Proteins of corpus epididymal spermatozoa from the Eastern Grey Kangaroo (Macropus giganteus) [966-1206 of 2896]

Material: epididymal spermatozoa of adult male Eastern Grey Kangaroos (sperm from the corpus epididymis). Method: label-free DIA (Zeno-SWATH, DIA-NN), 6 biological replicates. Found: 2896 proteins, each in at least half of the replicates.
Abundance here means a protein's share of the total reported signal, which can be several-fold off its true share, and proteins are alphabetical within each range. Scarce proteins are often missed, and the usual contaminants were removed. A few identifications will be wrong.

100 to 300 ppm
A0A4X2JSN5 (14-3-3 domain-containing protein) from Vombatus ursinus
A0A4X2L448 (Uncharacterized protein) from Vombatus ursinus
A2M (Alpha-2-macroglobulin) from Phascolarctos cinereus
ABCB7 (Iron-sulfur clusters transporter ABCB7, mitochondrial) from Phascolarctos cinereus
ABCD3 (ATP-binding cassette sub-family D member 3) from Phascolarctos cinereus
ABHD10 (Palmitoyl-protein thioesterase ABHD10, mitochondrial) from Vombatus ursinus
ACADL (Long-chain specific acyl-CoA dehydrogenase, mitochondrial) from Vombatus ursinus
ACADSB (Short/branched chain specific acyl-CoA dehydrogenase, mitochondrial) from Phascolarctos cinereus
ACSS3 (Acyl-CoA synthetase short-chain family member 3, mitochondrial) from Phascolarctos cinereus
ACTR1A (Beta-centractin) from Vombatus ursinus
ADK (Adenosine kinase) from Vombatus ursinus
ADSL (Adenylosuccinate lyase) from Vombatus ursinus
AFG3L2 (AFG3-like protein 2 isoform X1) from Phascolarctos cinereus
AHNAK (LOW QUALITY PROTEIN: neuroblast differentiation-associated protein AHNAK) from Phascolarctos cinereus
AK8 (Adenylate kinase 8) from Phascolarctos cinereus
AKR7L (Aldo-keto reductase family 7 like/pseudo) from Vombatus ursinus
ALAD (Delta-aminolevulinic acid dehydratase) from Vombatus ursinus
ALDH18A1 (Delta-1-pyrroline-5-carboxylate synthase) from Vombatus ursinus
ALDH3A2 (Aldehyde dehydrogenase) from Phascolarctos cinereus
ALDOC (Fructose-bisphosphate aldolase) from Vombatus ursinus
ANXA1 (Annexin) from Vombatus ursinus
AP1M2 (AP-1 complex subunit mu-2) from Phascolarctos cinereus
AP2S1 (AP-2 complex subunit sigma) from Phascolarctos cinereus
APEH (Acylamino-acid-releasing enzyme) from Vombatus ursinus
ARCN1 (Coatomer subunit delta) from Phascolarctos cinereus
ARF6 (ADP-ribosylation factor 6) from Vombatus ursinus
ARMC12 (Armadillo repeat-containing protein 12) from Phascolarctos cinereus
ARMC4 (Armadillo repeat-containing protein 4 isoform X1) from Phascolarctos cinereus
ARPC3 (Actin-related protein 2/3 complex subunit 3) from Vombatus ursinus
ATP6AP1 (V-type proton ATPase subunit S1) from Phascolarctos cinereus
ATP8A2 (Phospholipid-transporting ATPase) from Phascolarctos cinereus
BASP1 (Brain acid soluble protein 1) from Phascolarctos cinereus
BCAT2 (Branched-chain-amino-acid aminotransferase) from Phascolarctos cinereus
BCKDHA (2-oxoisovalerate dehydrogenase subunit alpha) from Phascolarctos cinereus
BCKDHB (2-oxoisovalerate dehydrogenase subunit beta, mitochondrial) from Vombatus ursinus
BRI3BP (BRI3 binding protein) from Vombatus ursinus
CA13 (Carbonic anhydrase) from Phascolarctos cinereus
CAD (Multifunctional protein CAD) from Phascolarctos cinereus
CALU (Calumenin) from Phascolarctos cinereus
CAND2 (Cullin associated and neddylation dissociated 2 (putative)) from Vombatus ursinus
CAPN1 (Calpain-1 catalytic subunit) from Phascolarctos cinereus
CAPN6 (Calpain 6) from Vombatus ursinus
CAPZA1 (F-actin-capping protein subunit alpha) from Phascolarctos cinereus
CBR4 (3-oxoacyl-[acyl-carrier-protein] reductase) from Vombatus ursinus
CCDC63 (Coiled-coil domain-containing protein 63 isoform X1) from Phascolarctos cinereus
CDC42BPB (Serine/threonine-protein kinase MRCK beta) from Vombatus ursinus
CFAP276 (Cilia and flagella associated protein 276) from Vombatus ursinus
CFAP58 (Cilia- and flagella-associated protein 58 isoform X1) from Phascolarctos cinereus
CHKB (Ethanolamine kinase) from Phascolarctos cinereus
CIRBP (Cold-inducible RNA-binding protein) from Phascolarctos cinereus
CKAP4 (Cytoskeleton-associated protein 4) from Phascolarctos cinereus
COPG1 (Coatomer subunit gamma) from Vombatus ursinus
COPS4 (COP9 signalosome complex subunit 4) from Vombatus ursinus
CPT1A (carnitine O-palmitoyltransferase) from Vombatus ursinus
CROT (Peroxisomal carnitine O-octanoyltransferase) from Vombatus ursinus
CTSD (Cathepsin D) from Vombatus ursinus
CUL4A (Cullin-4A) from Phascolarctos cinereus
CUTC (Copper homeostasis protein cutC homolog) from Vombatus ursinus
DDX3X (RNA helicase) from Phascolarctos cinereus
DENR (Density-regulated protein) from Vombatus ursinus
DHODH (Dihydroorotate dehydrogenase (quinone), mitochondrial) from Vombatus ursinus
DHRS7 (Dehydrogenase/reductase 7) from Vombatus ursinus
DHTKD1 (2-oxoadipate dehydrogenase complex component E1) from Phascolarctos cinereus
DNAH7 (Dynein axonemal heavy chain 7) from Phascolarctos cinereus
DNAI1 (Dynein axonemal intermediate chain 1) from Phascolarctos cinereus
DNAI2 (Dynein axonemal intermediate chain 2) from Phascolarctos cinereus
DNAJC11 (DnaJ homolog subfamily C member 11) from Vombatus ursinus
DNM1L (Dynamin-1-like protein) from Vombatus ursinus
DPYSL3 (Dihydropyrimidinase like 3) from Vombatus ursinus
EEF1D (Elongation factor 1-delta) from Vombatus ursinus
EIF2S3 (protein-synthesizing GTPase) from Phascolarctos cinereus
EIF3B (Eukaryotic translation initiation factor 3 subunit B) from Vombatus ursinus
EIF3E (Eukaryotic translation initiation factor 3 subunit E) from Phascolarctos cinereus
EIF3I (Eukaryotic translation initiation factor 3 subunit I) from Phascolarctos cinereus
EIF6 (Eukaryotic translation initiation factor 6) from Vombatus ursinus
ETFDH (Electron transfer flavoprotein-ubiquinone oxidoreductase) from Vombatus ursinus
FKBP5 (peptidylprolyl isomerase) from Vombatus ursinus
FLNA (Filamin-A isoform X1) from Phascolarctos cinereus
FLOT1 (Flotillin) from Vombatus ursinus
FLOT2 (Flotillin) from Phascolarctos cinereus
GDI2 (Rab GDP dissociation inhibitor) from Phascolarctos cinereus
GDPD3 (Lysophospholipase D GDPD3) from Vombatus ursinus
GLO1 (Lactoylglutathione lyase) from Vombatus ursinus
GNA13 (G protein subunit alpha 13) from Vombatus ursinus
GNB1 (G protein subunit beta 1) from Vombatus ursinus
GNPDA2 (Glucosamine-6-phosphate isomerase) from Vombatus ursinus
GOPC (Golgi-associated PDZ and coiled-coil motif-containing protein) from Vombatus ursinus
GRPEL1 (GrpE protein homolog) from Phascolarctos cinereus
GSK3B (Glycogen synthase kinase-3 beta) from Phascolarctos cinereus
HDHD5 (Haloacid dehalogenase-like hydrolase domain-containing 5) from Vombatus ursinus
HMGB1 (High mobility group protein B1) from Phascolarctos cinereus
HMGB4 (High mobility group protein B4) from Phascolarctos cinereus
HNRNPM (Heterogeneous nuclear ribonucleoprotein M) from Phascolarctos cinereus
HP1BP3 (Heterochromatin protein 1-binding protein 3) from Phascolarctos cinereus
HSDL2 (Hydroxysteroid dehydrogenase-like protein 2) from Vombatus ursinus
HYI (Putative hydroxypyruvate isomerase) from Phascolarctos cinereus
IDE (Insulin-degrading enzyme) from Vombatus ursinus
IMPA2 (Inositol-1-monophosphatase) from Phascolarctos cinereus
ISCA1 (Iron-sulfur cluster assembly 1 homolog, mitochondrial) from Vombatus ursinus
KYAT1 (Kynurenine--oxoglutarate transaminase 1) from Phascolarctos cinereus
LMNB2 (Lamin-B2) from Phascolarctos cinereus
LOC110192822 (Heterogeneous nuclear ribonucleoprotein H isoform X1) from Phascolarctos cinereus
LOC110193529 (medium-chain acyl-CoA ligase) from Phascolarctos cinereus
LOC110198382 (Cytochrome c oxidase assembly factor 3) from Phascolarctos cinereus
LOC110202023 (Cytochrome c oxidase subunit 7A1, mitochondrial) from Phascolarctos cinereus
LOC110204049 (Albumin) from Phascolarctos cinereus
LOC110209480 (Glutathione S-transferase omega) from Phascolarctos cinereus
LOC110214904 (Radial spoke head 1 homolog) from Phascolarctos cinereus
LOC110215189 (Septin-2) from Phascolarctos cinereus
LOC110216880 (Disintegrin and metalloproteinase domain-containing protein 30-like) from Phascolarctos cinereus
LOC110217777 (Mitochondrial adenyl nucleotide antiporter SLC25A24) from Phascolarctos cinereus
LOC110220559 (Uncharacterized protein LOC110220559) from Phascolarctos cinereus
LOC110220921 (Alpha-1-antichymotrypsin-like) from Phascolarctos cinereus
LOC114024242 (Acyl-CoA dehydrogenase family member 9) from Vombatus ursinus
LOC114025146 (Choline/carnitine acyltransferase domain-containing protein) from Vombatus ursinus
LOC114030879 (Lysine--tRNA ligase) from Vombatus ursinus
LOC114039109 (Mitochondrial adenyl nucleotide antiporter SLC25A24) from Vombatus ursinus
LOC114040459 (Iron-sulfur cluster assembly factor IBA57, mitochondrial) from Vombatus ursinus
LOC114043332 (sn-1-specific diacylglycerol lipase ABHD11) from Vombatus ursinus
LOC114050174 (Epoxide hydrolase) from Vombatus ursinus
LOC114050550 (Protein O-linked-mannose beta-1,4-N-acetylglucosaminyltransferase 2) from Vombatus ursinus
LOC114052413 (Ketimine reductase mu-crystallin) from Vombatus ursinus
LRBA (Lipopolysaccharide-responsive and beige-like anchor protein) from Vombatus ursinus
LRRC23 (Leucine-rich repeat-containing protein 23) from Phascolarctos cinereus
MACROH2A2 (Core histone macro-H2A) from Vombatus ursinus
MAN2B2 (Alpha-mannosidase) from Phascolarctos cinereus
MCCC1 (Methylcrotonoyl-CoA carboxylase subunit alpha, mitochondrial) from Vombatus ursinus
METTL7A (Methyltransferase-like protein 7A) from Phascolarctos cinereus
MFF (Mitochondrial fission factor) from Vombatus ursinus
MORN2 (MORN repeat containing 2) from Vombatus ursinus
MPC2 (Mitochondrial pyruvate carrier) from Vombatus ursinus
MPST (Sulfurtransferase) from Phascolarctos cinereus
MRPS36 (28S ribosomal protein S36, mitochondrial isoform X1) from Phascolarctos cinereus
MSTO1 (Protein misato homolog 1) from Vombatus ursinus
MT-ND1 (NADH-ubiquinone oxidoreductase chain 1) from Vombatus ursinus
MTHFD1L (Monofunctional C1-tetrahydrofolate synthase, mitochondrial) from Phascolarctos cinereus
MTPN (Myotrophin) from Vombatus ursinus
NARS1 (Asparagine--tRNA ligase, cytoplasmic) from Vombatus ursinus
NCAM2 (Neural cell adhesion molecule 2) from Phascolarctos cinereus
NCEH1 (Neutral cholesterol ester hydrolase 1) from Phascolarctos cinereus
NDRG3 (NDRG family member 3) from Vombatus ursinus
NDRG4 (Protein NDRG4) from Vombatus ursinus
NDUFA5 (NADH dehydrogenase [ubiquinone] 1 alpha subcomplex subunit 5) from Vombatus ursinus
NDUFAF5 (Arginine-hydroxylase NDUFAF5, mitochondrial) from Vombatus ursinus
NENF (Neudesin) from Vombatus ursinus
NFU1 (NFU1 iron-sulfur cluster scaffold homolog, mitochondrial) from Vombatus ursinus
NIT2 (Omega-amidase NIT2) from Phascolarctos cinereus
NPM1 (Nucleophosmin) from Phascolarctos cinereus
NSFL1C (NSFL1 cofactor p47) from Phascolarctos cinereus
OCIAD1 (OCIA domain-containing protein 1) from Vombatus ursinus
OPA1 (Dynamin-like GTPase OPA1, mitochondrial) from Phascolarctos cinereus
PA2G4 (Proliferation-associated protein 2G4) from Vombatus ursinus
PACSIN1 (Protein kinase C and casein kinase substrate in neurons protein 1) from Vombatus ursinus
PAICS (Bifunctional phosphoribosylaminoimidazole carboxylase/phosphoribosylaminoimidazole succinocarboxamide synthetase) from Vombatus ursinus
PAM (Peptidyl-glycine alpha-amidating monooxygenase isoform X1) from Phascolarctos cinereus
PCK2 (Phosphoenolpyruvate carboxykinase [GTP], mitochondrial) from Vombatus ursinus
PDHX (Dihydrolipoamide acetyltransferase component of pyruvate dehydrogenase complex) from Vombatus ursinus
PDIA5 (Protein disulfide-isomerase A5) from Vombatus ursinus
PDK2 (Protein-serine/threonine kinase) from Phascolarctos cinereus
PEX6 (Peroxisomal ATPase PEX6) from Vombatus ursinus
PGLS (6-phosphogluconolactonase) from Vombatus ursinus
PGM3 (Phosphoacetylglucosamine mutase) from Vombatus ursinus
PHPT1 (14 kDa phosphohistidine phosphatase) from Vombatus ursinus
PI16 (Peptidase inhibitor 16) from Phascolarctos cinereus
PITPNB (Phosphatidylinositol transfer protein beta isoform) from Vombatus ursinus
PITRM1 (Presequence protease, mitochondrial) from Phascolarctos cinereus
PLS1 (Plastin-1) from Phascolarctos cinereus
PM20D1 (N-fatty-acyl-amino acid synthase/hydrolase PM20D1) from Phascolarctos cinereus
PNP (Purine nucleoside phosphorylase) from Phascolarctos cinereus
PPA1 (inorganic diphosphatase) from Phascolarctos cinereus
PPP1CA (Serine/threonine-protein phosphatase) from Vombatus ursinus
PPP1R7 (Protein phosphatase 1 regulatory subunit 7) from Phascolarctos cinereus
PREP (Prolyl endopeptidase) from Vombatus ursinus
PRKRA (Interferon-inducible double-stranded RNA-dependent protein kinase activator A) from Phascolarctos cinereus
PRMT1 (type I protein arginine methyltransferase) from Vombatus ursinus
PRPSAP1 (Phosphoribosyl pyrophosphate synthetase associated protein 1) from Vombatus ursinus
PSMD12 (26S proteasome non-ATPase regulatory subunit 12) from Vombatus ursinus
PSMD3 (26S proteasome non-ATPase regulatory subunit 3) from Vombatus ursinus
PSMD9 (26S proteasome non-ATPase regulatory subunit 9) from Phascolarctos cinereus
PSME2 (Proteasome activator complex subunit 2) from Vombatus ursinus
PTGR2 (Prostaglandin reductase 2) from Vombatus ursinus
RAB10 (small monomeric GTPase) from Vombatus ursinus
RABGGTA (Geranylgeranyl transferase type-2 subunit alpha) from Vombatus ursinus
RANBP1 (Ran-specific GTPase-activating protein) from Phascolarctos cinereus
RBMX (RNA-binding motif protein, X chromosome isoform X2) from Phascolarctos cinereus
RBX1 (E3 ubiquitin-protein ligase RBX1) from Vombatus ursinus
RCN3 (Reticulocalbin-3) from Phascolarctos cinereus
RER1 (Protein RER1) from Phascolarctos cinereus
RHOB (Ras homolog family member B) from Vombatus ursinus
RMDN1 (Regulator of microtubule dynamics protein 1) from Vombatus ursinus
RPL21 (Large ribosomal subunit protein eL21) from Phascolarctos cinereus
RPL24 (Large ribosomal subunit protein eL24) from Phascolarctos cinereus
RPL28 (Large ribosomal subunit protein eL28) from Phascolarctos cinereus
RPS24 (40S ribosomal protein S24) from Phascolarctos cinereus
RRAS (RAS related) from Vombatus ursinus
RSPH9 (Radial spoke head protein 9 homolog) from Vombatus ursinus
RTN4IP1 (NAD(P)H oxidoreductase RTN4IP1, mitochondrial) from Vombatus ursinus
SBDS (Ribosome maturation protein SBDS) from Vombatus ursinus
SCAMP1 (Secretory carrier-associated membrane protein) from Phascolarctos cinereus
SCPEP1 (Carboxypeptidase) from Phascolarctos cinereus
SEC23B (Protein transport protein SEC23) from Vombatus ursinus
SEC23IP (SEC23-interacting protein) from Vombatus ursinus
SEC62 (Translocation protein SEC62) from Vombatus ursinus
SEL1L2 (Protein sel-1 homolog 2) from Phascolarctos cinereus
SH3BGRL (SH3 domain-binding glutamic acid-rich-like protein) from Vombatus ursinus
SMC3 (Structural maintenance of chromosomes protein) from Vombatus ursinus
SNX5 (Sorting nexin) from Vombatus ursinus
SPCS2 (Signal peptidase complex subunit 2) from Phascolarctos cinereus
SPMIP5 (Sperm-associated microtubule inner protein 5 domain-containing protein) from Vombatus ursinus
SPTAN1 (Spectrin alpha chain, non-erythrocytic 1) from Vombatus ursinus
SRSF1 (Serine/arginine-rich splicing factor 1) from Vombatus ursinus
SSR1 (Translocon-associated protein subunit alpha) from Phascolarctos cinereus
SSR4 (Translocon-associated protein subunit delta) from Phascolarctos cinereus
STARD10 (START domain-containing protein 10) from Vombatus ursinus
TARS (threonine--tRNA ligase) from Phascolarctos cinereus
TIMM13 (Mitochondrial import inner membrane translocase subunit) from Vombatus ursinus
TIMM44 (Mitochondrial import inner membrane translocase subunit TIM44) from Phascolarctos cinereus
TIMM50 (Mitochondrial import inner membrane translocase subunit TIM50) from Vombatus ursinus
TKTL2 (Transketolase) from Vombatus ursinus
TLN1 (Talin 1) from Vombatus ursinus
TMED3 (Transmembrane p24 trafficking protein 3) from Vombatus ursinus
TPM1 (Tropomyosin 1) from Vombatus ursinus
TPT1 (Translationally-controlled tumor protein) from Phascolarctos cinereus
TTC25 (Outer dynein arm-docking complex subunit 4) from Phascolarctos cinereus
TXNDC17 (Thioredoxin domain-containing protein 17) from Vombatus ursinus
UBA6 (Ubiquitin-like modifier-activating enzyme 6) from Vombatus ursinus
UBA6 (Ubiquitin-like modifier-activating enzyme 6) from Phascolarctos cinereus
UBE2V1 (Ubiquitin conjugating enzyme E2 V1) from Vombatus ursinus
UCHL1 (Ubiquitin carboxyl-terminal hydrolase) from Phascolarctos cinereus
UFC1 (Ubiquitin-fold modifier-conjugating enzyme 1) from Vombatus ursinus
UFL1 (E3 UFM1-protein ligase 1) from Phascolarctos cinereus
UGGT1 (UDP-glucose ceramide glucosyltransferase-like 1) from Vombatus ursinus
USP14 (Ubiquitin carboxyl-terminal hydrolase) from Phascolarctos cinereus
USP50 (Ubiquitin carboxyl-terminal hydrolase 50) from Phascolarctos cinereus
VAPA (Vesicle-associated membrane protein-associated protein A) from Phascolarctos cinereus
VARS1 (Valine--tRNA ligase) from Vombatus ursinus
VAT1L (Synaptic vesicle membrane protein VAT-1 homolog-like) from Phascolarctos cinereus
VCL (Vinculin) from Vombatus ursinus
XPNPEP3 (Xaa-Pro aminopeptidase 3) from Phascolarctos cinereus
YKT6 (Synaptobrevin homolog YKT6) from Vombatus ursinus
YWHAH (14-3-3 protein eta) from Phascolarctos cinereus